# Saccharomyces cerevisiae SOK2 – Protein SOK2 [P53438]

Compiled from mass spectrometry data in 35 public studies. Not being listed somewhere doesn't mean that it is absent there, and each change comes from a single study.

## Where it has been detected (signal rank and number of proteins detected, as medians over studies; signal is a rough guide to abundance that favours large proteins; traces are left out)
* cultured cells	no. 2000 of 3800 (23 studies, middle half 1200 to 2500)

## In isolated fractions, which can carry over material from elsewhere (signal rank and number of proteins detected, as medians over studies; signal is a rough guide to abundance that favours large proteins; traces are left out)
* cultured cells, chromatin	no. 860 of 4600 (1 study)

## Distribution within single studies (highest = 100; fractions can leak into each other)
* fractions of cultured cells: 30 kDa filter retentate 100, 50 kDa filter retentate 59, 100 kDa filter retentate 30

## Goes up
* 42 °C for 60 min vs 25 °C, Hsf1-depleted Msn2/4-deleted cells, in Saccharomyces cerevisiae cells: quantified only in Mutant pellet 42C (n=3)
* 30 min recovery vs YPE growth, wild type, in Saccharomyces cerevisiae cells: 1.8x (n=3)
* 2 h recovery vs YPE growth, wild type, in Saccharomyces cerevisiae cells: 1.8x (n=3)
* 10 h vs 0 h in sporulation medium, in diploid SK1 budding yeast cells: 1.6x (n=3)
* prior heat shock vs no heat shock, 1 h glucose starvation, in haploid Saccharomyces cerevisiae cells grown in SCD medium: 1.6x (n=4)

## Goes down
* tunicamycin (4 h) vs untreated, in wild-type Saccharomyces cerevisiae cells grown in SCD medium: 1.8x (n=4)
* Zeocin vs untreated, in wild-type cells, in chromatin fraction of alpha-factor G1-arrested Saccharomyces cerevisiae cells: 1.6x (n=3)
* ethanol vs glucose as carbon source, wild type, in Saccharomyces cerevisiae cells: quantified only in WT glucose (n=4)

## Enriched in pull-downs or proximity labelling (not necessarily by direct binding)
* Tpk1-TurboID pull-down vs wild type without TurboID, in streptavidin pull-downs from Saccharomyces cerevisiae cells: 3.3x (n=2)
* Tpk2-TurboID pull-down vs wild type without TurboID, in streptavidin pull-downs from Saccharomyces cerevisiae cells: 9.5x (n=2)
* Ama1-GFP pull-down vs Esp1-GFP pull-down, in anti-GFP pull-downs from meiotic Saccharomyces cerevisiae SK1 cells arrested at metaphase I (Cdc20 depleted) 8 h in sporulation medium: 24x (n=3)

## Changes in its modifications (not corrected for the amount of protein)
* S236 phosphorylation (P53438): nitrogen starvation vs exponential growth, wild type, in Saccharomyces cerevisiae wild-type cells grown in synthetic dextrose complete medium: 1.5x higher (n=6)
* S250 phosphorylation (P53438): starvation vs exponential growth, in Saccharomyces cerevisiae BY4741 cells: quantified only in Exponential (n=2)
* S262 phosphorylation (P53438): nitrogen starvation vs exponential growth, wild type, in Saccharomyces cerevisiae wild-type cells grown in synthetic dextrose complete medium: 1.5x higher (n=6)
* S297 phosphorylation (P53438): nitrogen starvation vs exponential growth, wild type, in Saccharomyces cerevisiae wild-type cells grown in synthetic dextrose complete medium: 2x higher (n=6)
* S380 phosphorylation (P53438): nitrogen starvation vs exponential growth, wild type, in Saccharomyces cerevisiae wild-type cells grown in synthetic dextrose complete medium: 2.3x lower (n=6)
* S537 and/or S539 phosphorylation (P53438): nitrogen starvation vs exponential growth, wild type, in Saccharomyces cerevisiae wild-type cells grown in synthetic dextrose complete medium: 3.6x higher (n=6)
* S661 phosphorylation (P53438): rapamycin for 1 h vs untreated, in npr1 deletion cells, in Saccharomyces cerevisiae cells grown in synthetic dextrose complete medium: 2.3x lower (n=3)
* S661 phosphorylation (P53438): nitrogen starvation vs exponential growth, wild type, in Saccharomyces cerevisiae wild-type cells grown in synthetic dextrose complete medium: 2.1x lower (n=6)
* S771 phosphorylation (P53438): 8 days of starvation vs exponential growth, both untreated, in Saccharomyces cerevisiae cells grown in SD medium: 5.6x lower (n=3)
* S771 phosphorylation (P53438): starvation vs exponential growth, in Saccharomyces cerevisiae BY4741 cells: 6x lower (n=2)